# Proteins of the ovotestis of the freshwater snail Biomphalaria glabrata (1 to 314 of 4718)

Biomphalaria glabrata is a hermaphroditic freshwater snail and an intermediate host of the blood fluke Schistosoma mansoni, which causes human schistosomiasis. Its ovotestis is the single gonad that produces both eggs and sperm. Ovotestes were dissected from mature laboratory snails, pooled, digested with trypsin and analysed by label-free mass spectrometry after peptide fractionation. A central interest was which yolk protein precursors, such as vitellogenin or yolk ferritin, are present in the organ. The study concluded that vitellogenin, rather than the yolk ferritin reported as the major yolk protein in related freshwater snails, is the major yolk protein precursor in this species.

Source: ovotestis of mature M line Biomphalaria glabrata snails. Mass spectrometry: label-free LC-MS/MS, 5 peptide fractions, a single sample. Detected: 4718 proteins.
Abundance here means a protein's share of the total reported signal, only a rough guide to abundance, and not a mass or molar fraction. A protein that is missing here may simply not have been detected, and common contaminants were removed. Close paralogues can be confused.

| id | description | amount (ppm) |
| --- | --- | --- |
| P92179 | Actin, cytoplasmic | 32000 |
| A0A2C9JR20 | Myosin_tail_1 domain-containing protein | 31000 |
| A0A2C9K8T9 | Myosin heavy chain | 23000 |
| A0A2C9KB60 | Filamin-A-like isoform X1 | 17000 |
| A0A2C9JSZ1 | Uncharacterized protein | 14000 |
| 106057738 | ATP synthase subunit beta | 13000 |
| P43689 | Tropomyosin-2 | 12000 |
| hb1 | Globin | 12000 |
| 106068770 | Endoplasmic reticulum chaperone BiP | 12000 |
| 106067477 | Heat shock 70 kDa protein cognate 4 | 11000 |
| 106063555 | Vitellogenin domain-containing protein | 10000 |
| A0A2C9JF26 | Elongation factor 1-alpha | 9000 |
| 106067186 | ATP synthase subunit alpha | 8700 |
| 106067981 | VWFA domain-containing protein | 7800 |
| 106058166 | Actin, cytoplasmic | 7800 |
| 106067725 | 14_3_3 domain-containing protein | 7400 |
| hb2 | Globin | 6800 |
| 106069797 | Tubulin beta chain | 6800 |
| 106068558 | Protein disulfide-isomerase | 6500 |
| 106054390 | Uncharacterized protein | 6000 |
| 106059598 | HATPase_c domain-containing protein | 6000 |
| A0A2C9K9W7 | Myosin heavy chain, non-muscle | 5600 |
| Q3YJV2 | Matrilin | 5600 |
| 106063818 | Protein disulfide-isomerase | 5600 |
| 106062141 | Histidine kinase/HSP90-like ATPase domain-containing protein | 5200 |
| 106071275 | Glyceraldehyde-3-phosphate dehydrogenase | 5000 |
| HSP60 | Heat shock protein 60 | 4900 |
| A0A2C9JZ77 | Spectrin alpha chain-like isoform X9 | 4800 |
| 106052445 | Rho-GAP domain-containing protein | 4500 |
| 106072281 | Tubulin alpha chain | 4400 |
| 106056859 | Alpha-actinin cytoskeletal isoform | 4300 |
| 106055543 | Rho-GAP domain-containing protein | 4300 |
| 106052673 | Basement membrane-specific heparan sulfate proteoglycan core protein | 4300 |
| 106074837 | Tr-type G domain-containing protein | 4200 |
| Q45RT7 | Intermediate filament protein | 4200 |
| 106058429 | Mammalian ependymin-related protein 1-like | 4000 |
| 106072458 | VWFA domain-containing protein | 4000 |
| 106054005 | 2-phospho-D-glycerate hydro-lyase | 3700 |
| 106080319 | Glutathione transferase | 3600 |
| 106051537 | Major vault protein | 3500 |
| 106080325 | Succinate dehydrogenase [ubiquinone] flavoprotein subunit, mitochondrial | 3400 |
| 106059833 | Tubulin alpha chain | 3400 |
| A0A182YTU9 | Glutathione S-transferase 4-like | 3400 |
| A0A2C9LMP4 | Mammalian ependymin-related protein 1 | 3300 |
| 106052254 | Thioredoxin domain-containing protein | 3200 |
| LOC106068389 | Fructose-bisphosphate aldolase | 3100 |
| 106061532 | Calreticulin | 3100 |
| 106051053 | RRM domain-containing protein | 3000 |
| Q45RT4 | Histone H4 | 3000 |
| 106054624 | Phosphoglycerate kinase | 2900 |
| 106069987 | Isochorismatase domain-containing protein | 2900 |
| 106080125 | Transitional endoplasmic reticulum ATPase | 2900 |
| 106061218 | RNA helicase | 2900 |
| A0A2C9K7B2 | Tubulin beta chain | 2800 |
| 106072178 | Post-proline cleaving enzyme | 2700 |
| 106058639 | Glutathione transferase | 2700 |
| 106074028 | Uncharacterized protein LOC106074028 | 2700 |
| 106058974 | Heterogeneous nuclear ribonucleoprotein A1-like isoform X2 | 2600 |
| 106077470 | GMC_OxRdtase_N domain-containing protein | 2600 |
| 106057237 | Spectrin beta chain | 2600 |
| D8V7I9 | Arginine kinase | 2600 |
| 106065466 | Clathrin heavy chain | 2500 |
| 106053035 | TRANSKETOLASE_1 domain-containing protein | 2500 |
| 106056354 | Uncharacterized protein | 2400 |
| 106055414 | Galectin | 2400 |
| 106068552 | Transglutaminase-like domain-containing protein | 2400 |
| 106055547 | Methenyltetrahydrofolate synthase domain-containing protein | 2400 |
| 106064232 | Aldedh domain-containing protein | 2400 |
| 106057299 | Ubiquitin carboxyl-terminal hydrolase | 2400 |
| A0A2C9JZ48 | Histone H2A | 2200 |
| A0A2C9M5H4 | Protein CutA homolog isoform X3 | 2200 |
| 106079044 | Aspartate aminotransferase | 2100 |
| 106063774 | VWFA domain-containing protein | 2100 |
| 106073278 | Piwi protein | 2100 |
| 106074358 | GH16 domain-containing protein | 2100 |
| 106050660 | Omega-crystallin | 2100 |
| 106074773 | Rab GDP dissociation inhibitor | 2100 |
| 106062020 | 14_3_3 domain-containing protein | 2000 |
| 106079348 | Tubulin beta-4B chain-like | 2000 |
| 106076711 | CCT-beta | 2000 |
| 106062771 | Tubulin alpha chain | 2000 |
| A0A2C9JGU2 | FERM domain-containing protein | 2000 |
| 106059161 | protein disulfide-isomerase | 2000 |
| 106058723 | WD_REPEATS_REGION domain-containing protein | 1900 |
| 106063786 | VWFD domain-containing protein | 1900 |
| 106060429 | Counting factor associated protein D | 1900 |
| A0A2C9KA53 | Disks large homolog 1 | 1900 |
| 106053510 | Uncharacterized protein | 1900 |
| 106066943 | RNA helicase | 1900 |
| 106072138 | Pyruvate carboxylase | 1900 |
| 106050636 | M20_dimer domain-containing protein | 1800 |
| A0A2C9KUH3 | Myosin regulatory light chain, smooth muscle-like isoform X1 | 1800 |
| 106051961 | 40S ribosomal protein SA | 1800 |
| 106075523 | 40S ribosomal protein S3 | 1800 |
| 106059921 | Cytochrome c oxidase subunit 5B, mitochondrial-like | 1800 |
| 106075747 | Phosphoenolpyruvate carboxykinase (GTP) | 1800 |
| 106069597 | VWFA domain-containing protein | 1700 |
| 106062257 | Peptidase M12B domain-containing protein | 1700 |
| 106067662 | Malate dehydrogenase | 1700 |
| A0A2C9K1S9 | Tropomyosin isoform X18 | 1700 |
| 106064350 | Thioredoxin domain-containing protein | 1700 |
| 106060581 | Ferritin | 1700 |
| 106073690 | Aldedh domain-containing protein | 1700 |
| 106070252 | SHSP domain-containing protein | 1700 |
| 106066388 | T-complex protein 1 subunit epsilon | 1700 |
| 106080335 | Tubulin beta chain | 1600 |
| A0A2C9JIY8 | Malate dehydrogenase | 1600 |
| 106053075 | Hypoxia up-regulated protein 1 | 1600 |
| A0A2C9JBA3 | Catalase domain-containing protein | 1600 |
| 106053094 | Citrate synthase | 1600 |
| 106074238 | Profilin | 1600 |
| A0A2C9K234 | Beta-hexosaminidase | 1600 |
| 106061799 | Alpha-1,4 glucan phosphorylase | 1500 |
| 106059117 | 4-alpha-glucanotransferase | 1500 |
| 106066252 | ADP/ATP translocase | 1500 |
| 106075140 | Fructose-bisphosphate aldolase | 1500 |
| 106080002 | CCT-theta | 1500 |
| 106071777 | Thioredoxin domain-containing protein | 1500 |
| 106054162 | Dolichyl-diphosphooligosaccharide--protein glycosyltransferase subunit 1 | 1500 |
| 106057335 | SHSP domain-containing protein | 1500 |
| A0A2C9JVJ3 | Pyruvate kinase | 1500 |
| 106071592 | 14_3_3 domain-containing protein | 1500 |
| A0A2C9KNY4 | Thioester-containing protein 4 | 1500 |
| A0A2C9KAY9 | RNA-binding protein FXR1-like isoform X1 | 1500 |
| 106059312 | Elongation factor 1-gamma | 1400 |
| 106078662 | GST class-pi | 1400 |
| 106071127 | Proton-translocating NAD(P)(+) transhydrogenase | 1400 |
| 106065215 | Nucleoside diphosphate kinase | 1400 |
| 106064808 | Mitochondrial-processing peptidase subunit beta | 1400 |
| 106071096 | Lipoxygenase domain-containing protein | 1400 |
| A0A2C9JP35 | T-complex protein 1 subunit delta | 1400 |
| 106068534 | T-complex protein 1 subunit eta | 1400 |
| 106079806 | Transgelin | 1400 |
| 106057274 | Phosphonoacetaldehyde hydrolase | 1400 |
| 106063607 | ADF-H domain-containing protein | 1400 |
| A0A2C9JK73 | Voltage-dependent anion-selective channel protein 2-like isoform X1 | 1300 |
| 106072448 | VWFA domain-containing protein | 1300 |
| 106068043 | CCT-alpha | 1300 |
| A0A2C9JTE7 | Gal_mutarotas_2 domain-containing protein | 1300 |
| 106050755 | Annexin | 1300 |
| 106074141 | Lamin | 1300 |
| 106066604 | Myosin-2 essential light chain-like | 1300 |
| A0A182YTQ0 | Peroxiredoxin-5 | 1300 |
| 106070834 | Aminopeptidase | 1300 |
| 106052010 | Peptidyl-prolyl cis-trans isomerase | 1300 |
| 106052739 | Ubiquitin-activating enzyme E1 | 1300 |
| 106059373 | Histone H2B | 1300 |
| 106064351 | phosphoglucomutase (alpha-D-glucose-1,6-bisphosphate-dependent) | 1300 |
| 106054261 | Titin | 1300 |
| A0A2C9K8W9 | Death domain-containing protein | 1200 |
| 106074192 | 60S acidic ribosomal protein P0 | 1200 |
| A0A2C9KE33 | Heat shock protein 70 | 1200 |
| 106050551 | DNA/RNA non-specific endonuclease domain-containing protein | 1200 |
| 106065561 | FAS1 domain-containing protein | 1200 |
| 106060126 | VWFA domain-containing protein | 1200 |
| 106055804 | Propionyl-CoA carboxylase beta chain, mitochondrial | 1200 |
| 106051073 | Polyadenylate-binding protein | 1200 |
| 106051987 | UTP--glucose-1-phosphate uridylyltransferase | 1200 |
| 106066392 | Ferritin | 1200 |
| 106061044 | Ferritin | 1200 |
| 106056539 | Actin-modulator | 1100 |
| 106057151 | Propanoyl-CoA:carbon dioxide ligase subunit alpha | 1100 |
| 106069707 | Malic enzyme | 1100 |
| 106058638 | Uncharacterized protein | 1100 |
| 106076770 | Succinate dehydrogenase [ubiquinone] iron-sulfur subunit, mitochondrial | 1100 |
| 106072020 | Transket_pyr domain-containing protein | 1100 |
| A0A2C9JD56 | 40S ribosomal protein S3a | 1100 |
| A0A2C9JTB9 | Heterogeneous nuclear ribonucleoprotein R-like isoform X2 | 1100 |
| 106054200 | Endoplasmic reticulum resident protein 29 | 1100 |
| 106055976 | Glutathione peroxidase | 1100 |
| A0A2C9JBD1 | Catalase domain-containing protein | 1100 |
| 106058895 | Actin, cytoplasmic | 1100 |
| 106051651 | Heat shock 70 kDa protein cognate 5 | 1100 |
| 106054751 | LLGL domain-containing protein | 1100 |
| MnSOD | Superoxide dismutase | 1000 |
| 106070677 | 40S ribosomal protein S15Aa | 1000 |
| 106055819 | Glycoside hydrolase family 38 central domain-containing protein | 1000 |
| 106063112 | SHSP domain-containing protein | 1000 |
| 106067218 | Endostatin domain-containing protein | 1000 |
| 106075089 | Calponin-homology (CH) domain-containing protein | 1000 |
| 106056746 | Endonuclease G, mitochondrial-like | 1000 |
| 106054798 | Endoglucanase | 1000 |
| 106077300 | Dihydrolipoyl dehydrogenase | 1000 |
| 106061024 | Ig-like domain-containing protein | 1000 |
| 106071359 | Sacchrp_dh_NADP domain-containing protein | 990 |
| 106074714 | Dolichyl-diphosphooligosaccharide--protein glycosyltransferase subunit 2 | 990 |
| 106055391 | Aldedh domain-containing protein | 980 |
| A0A2C9KSZ9 | Netrin receptor UNC5 | 970 |
| 106061342 | Beta-glucuronidase | 960 |
| 106056849 | Ras-related protein Rab-1A | 960 |
| 106071747 | 60S ribosomal protein L12 | 950 |
| 106068952 | Actin, cytoplasmic | 950 |
| A0A2C9JG40 | Histone H3 | 950 |
| 106055578 | Adenylyl cyclase-associated protein | 950 |
| 106077410 | T-complex protein 1 subunit zeta | 950 |
| 106062216 | Pept_C1 domain-containing protein | 930 |
| A0A2C9LG19 | EGF-like domain-containing protein | 930 |
| A0A2C9LN96 | RRM domain-containing protein | 930 |
| 106076654 | SHSP domain-containing protein | 930 |
| 106054306 | Uncharacterized protein | 930 |
| 106073802 | 40S ribosomal protein S13 | 910 |
| 106079910 | 60S ribosomal protein L4 | 900 |
| 106063187 | 3-oxoacyl-[acyl-carrier-protein] reductase | 900 |
| 106078748 | Malic enzyme | 900 |
| 106063060 | Coronin | 900 |
| 106061850 | Glutathione transferase | 890 |
| 106061143 | Staphylococcal nuclease domain-containing protein | 890 |
| 106066620 | Tudor domain-containing protein | 890 |
| 106064349 | Thioredoxin domain-containing protein | 880 |
| 106073089 | Actin-modulator | 880 |
| 106053063 | Cathepsin C | 880 |
| 106054174 | Seryl-tRNA synthetase | 870 |
| Q9BH32 | 60S ribosomal protein L40 | 870 |
| 106055356 | PDZ domain-containing protein | 870 |
| 106058320 | Sodium/potassium-transporting ATPase subunit alpha | 870 |
| 106074442 | RNA helicase | 860 |
| 106053599 | 40S ribosomal protein S9 | 860 |
| C5MK35 | Macrophage migration inhibitory factor 2 | 830 |
| P42636 | Tropomyosin-1 | 830 |
| 106079119 | Thioredoxin domain-containing protein | 830 |
| 106078268 | NAD(P)H oxidase (H(2)O(2)-forming) | 830 |
| A0A2C9LJ73 | Thioredoxin domain-containing protein | 830 |
| 106070709 | H(+)-transporting two-sector ATPase | 830 |
| 106050974 | Glyoxylate reductase/hydroxypyruvate reductase | 820 |
| 106070602 | Transaldolase | 820 |
| A0A2C9JEU7 | Dynein heavy chain, cytoplasmic | 820 |
| A0A2C9JQJ4 | DLH domain-containing protein | 810 |
| 106075208 | IgGFc_binding domain-containing protein | 810 |
| 106053293 | F-actin-capping protein subunit alpha | 800 |
| 106061607 | EF1_GNE domain-containing protein | 800 |
| A0A2C9K0D1 | Calnexin | 790 |
| 106068986 | 60S ribosomal protein L7-like | 790 |
| 106074678 | Amidohydro-rel domain-containing protein | 790 |
| Q6RBY0 | Superoxide dismutase | 790 |
| 106077394 | 40S ribosomal protein S4 | 780 |
| 106071399 | Methylmalonyl-CoA mutase | 780 |
| 106074633 | Peptidase A1 domain-containing protein | 780 |
| 106073825 | Aldolase_II domain-containing protein | 780 |
| 106058836 | Cystatin domain-containing protein | 780 |
| 106074105 | Uncharacterized protein | 760 |
| 106073730 | S-(hydroxymethyl)glutathione dehydrogenase | 760 |
| 106057538 | Transgelin | 760 |
| 106050385 | 40S ribosomal protein S8 | 750 |
| 106050240 | Peptidase A1 domain-containing protein | 750 |
| 106053501 | Aconitate hydratase, mitochondrial | 740 |
| 106064803 | Phosphate carrier protein, mitochondrial-like | 740 |
| 106056075 | CSD domain-containing protein | 740 |
| A0A2C9JDM0 | Peptidylprolyl isomerase | 740 |
| 106074501 | VWFA domain-containing protein | 740 |
| 106055282 | TPR_REGION domain-containing protein | 730 |
| 106078881 | Uncharacterized protein LOC106078881 | 730 |
| A0A2C9K149 | Heterogeneous nuclear ribonucleoprotein A3-like isoform X2 | 730 |
| 106068531 | WD_REPEATS_REGION domain-containing protein | 720 |
| A0A2C9KGA8 | Transcriptional activator protein Pur-beta-like isoform X7 | 720 |
| A0A2C9KQD6 | CUB domain-containing protein | 710 |
| 106076888 | CDC48 N-terminal subdomain domain-containing protein | 710 |
| 106062050 | Uncharacterized protein | 710 |
| 106067315 | Uncharacterized protein | 710 |
| 106050268 | VWFA domain-containing protein | 710 |
| 106073224 | Elongation factor Tu | 700 |
| 106068671 | Small ribosomal subunit protein uS9 | 700 |
| A0A2C9JJI7 | Threonyl-tRNA synthetase | 700 |
| 106051366 | UDP-glucose:glycoprotein glucosyltransferase 1 | 700 |
| 106078088 | Proteasome subunit alpha type | 700 |
| 106075204 | Ig-like domain-containing protein | 690 |
| 106066763 | 60S ribosomal protein L5 | 690 |
| 106052316 | Ras-related protein Rab-7a-like | 690 |
| 106070524 | Peptidyl-prolyl cis-trans isomerase | 690 |
| 106079215 | WD_REPEATS_REGION domain-containing protein | 680 |
| A0A2C9KU93 | Troponin T | 680 |
| 106064573 | Proteasome subunit alpha type | 680 |
| 106058643 | Glutathione transferase | 670 |
| 106058121 | Aspartate transaminase | 670 |
| 106066690 | Myosin essential light chain, striated adductor muscle-like | 670 |
| 106075196 | ADP-ribosylation factor | 660 |
| 106057326 | Alpha-galactosidase | 660 |
| 106057211 | RRM domain-containing protein | 660 |
| 106059278 | FABP domain-containing protein | 660 |
| A0A2C9JBS7 | Rieske domain-containing protein | 660 |
| 106078628 | Beta-hexosaminidase | 650 |
| 106064804 | Pyruvate dehydrogenase E1 component subunit beta | 650 |
| 106073618 | Glycogen [starch] synthase | 650 |
| 106061606 | NADH-ubiquinone oxidoreductase 75 kDa subunit, mitochondrial | 640 |
| 106076798 | Rho GDP-dissociation inhibitor 3 | 640 |
| 106055201 | Small ribosomal subunit protein eS19 | 640 |
| 106050774 | 1,4-alpha-glucan branching enzyme | 640 |
| 106053226 | Reelin | 640 |
| 106065348 | DNA-binding protein RFX6 | 630 |
| 106057158 | Glutathione reductase | 630 |
| 106052914 | Uncharacterized protein | 630 |
| 106062187 | Uncharacterized protein | 620 |
| 106070686 | SHSP domain-containing protein | 620 |
| 106072035 | Vacuolar proton pump subunit B | 620 |
| 106079527 | AdoHcyase_NAD domain-containing protein | 620 |
| 106050367 | Reticulocalbin-3 | 620 |
| 106064040 | Vinculin-binding site-containing domain-containing protein | 620 |
| 106056049 | Phosphogluconate dehydrogenase (NADP(+)-dependent, decarboxylating) | 620 |
| 106058424 | Acid ceramidase | 610 |
| 106063350 | Glucose-6-phosphate isomerase | 610 |
| 106062429 | KH domain-containing protein | 610 |
| 106055303 | Thioredoxin domain-containing protein | 610 |
| 106069694 | Tubulin alpha chain | 610 |
| A0A2C9K9A7 | Echinoderm microtubule-associated protein-like 2 isoform X2 | 610 |
| 106078424 | Carbamoyl phosphate synthase arginine-specific large chain | 610 |
| 106060498 | 40S ribosomal protein S21 | 610 |
| 106065149 | Acetyl-CoA acetyltransferase, mitochondrial-like | 610 |
| 106053503 | 40S ribosomal protein S2 | 600 |
| 106078215 | Ribosomal_L16 domain-containing protein | 600 |
| 106050918 | Glyoxylate reductase/hydroxypyruvate reductase | 600 |
| 106074936 | Ras-related protein Rab-2 | 600 |
| 106079738 | Leuk-A4-hydro_C domain-containing protein | 590 |
| 106079355 | Proteasome endopeptidase complex | 590 |
| 106059779 | Peptidase M12B domain-containing protein | 590 |
| 106071270 | L-type lectin-like domain-containing protein | 590 |

Values are each protein's share of the total measured protein intensity in a single pooled sample, not absolute amounts. Cytoskeletal and contractile proteins lead the list, including actin, myosin heavy chains, filamin and tropomyosin, alongside endoplasmic reticulum chaperones such as BiP, protein disulfide-isomerases and calreticulin, which fit a tissue with heavy protein synthesis and secretion. A vitellogenin domain-containing protein ranks among the most abundant, consistent with vitellogenin being stored as yolk in developing oocytes. The snail's haemoglobin circulates in the haemolymph, so the globins probably come largely from haemolymph retained in the dissected organ.